## Lipids of mouse resident peritoneal macrophages (negative-ion mode)

Resident macrophages from the mouse peritoneal cavity were pelleted, snap-frozen and analysed by untargeted reversed-phase lipidomics in negative-ion mode. This mode favours phosphatidylethanolamines, free fatty acids and ceramides, and it also detects phosphatidylcholines and sphingomyelins as adduct ions.

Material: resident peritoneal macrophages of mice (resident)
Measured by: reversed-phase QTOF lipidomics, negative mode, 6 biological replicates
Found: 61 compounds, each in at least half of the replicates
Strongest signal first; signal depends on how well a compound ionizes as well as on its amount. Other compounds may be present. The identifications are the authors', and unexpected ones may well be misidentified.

PE P-36:4 or PE O-36:5
PE P-38:4 or PE O-38:5
Cer 34:1;O2
PE 38:4
SM 34:1;O2
Cer 42:2;O2
SM 42:2;O2
PE O-38:6
PC 36:4
PE O-40:7
Cer 42:1;O2
GlcCer 42:2
PC 34:1
PC 38:4
PE O-40:4
PC 34:2
PC 36:2
PC P-36:3 or PC O-36:4
GlcCer 42:1;O2
SM 42:1;O2
LPC 18:0
SM 41:2;O2
PC P-38:4 or PC O-38:5
PE O-40:6 or PE P-40:5
PE 36:2
PC 36:1
PC 34:0
Cer 40:1;O2
PE 36:4
Arachidonic acid
SM 42:3;O2
SM 34:2;O2
LPC 16:0
PC P-34:0 or PC O-34:1
GlcCer 40:1;O2
Cer 36:1;O2
PC 36:3
SM 40:1;O2
PC 38:5
DHA
PC 38:3
PC 38:6
Cer 34:0;O2
FA 22:0
Cer 41:1;O2
PC P-36:4 or PC O-36:5
PC 40:4
PE O-34:2
FA 24:0
PE 34:1
PE O-34:2 or PE P-34:1
PE O-36:3
PE O-36:2 or PE P-36:1
GlcCer 41:1;O2
FA 20:1
Cer 33:1;O2
PC 32:1
Cer 38:1
PC P-38:3 or PC O-38:4
Nervonic acid
GlcCer 14:1;O2/20:0;O

Ether-linked phosphatidylethanolamines, most likely arachidonate-containing plasmalogens such as PE P-36:4 and PE P-38:4, lead the list together with ceramide 34:1 and PE 38:4. This matches the large arachidonate-rich plasmalogen pool that is typical of macrophages. Free arachidonic acid and DHA are also detected.